TCDM_08179 – Acetylornithine deacetylase in Trypanosoma cruzi [V5D8Q5]

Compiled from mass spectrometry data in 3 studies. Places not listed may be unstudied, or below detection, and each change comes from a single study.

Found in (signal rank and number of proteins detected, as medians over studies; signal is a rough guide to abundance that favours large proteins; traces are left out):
cultured cells: #300 of 3200 (3 studies, 200 to 690)
cultured cells (Trypanosoma cruzi with Rattus norvegicus): #470 of 3100 (1 study)
cultured cells: #490 of 1900 (1 study)

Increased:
Trypanosoma cruzi Sylvio X10 amastigotes purified from infected H9-C2 cardiomyocyte cultures vs Trypanosoma cruzi Sylvio X10 epimastigotes from axenic culture | amastigotes vs epimastigotes | 1.5× (n=4)

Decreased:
Trypanosoma cruzi Sylvio X10 cell culture-derived trypomastigotes from infected H9-C2 cardiomyocyte cultures vs Trypanosoma cruzi Sylvio X10 epimastigotes from axenic culture | cell-derived trypomastigotes vs epimastigotes | 1.4× (n=4)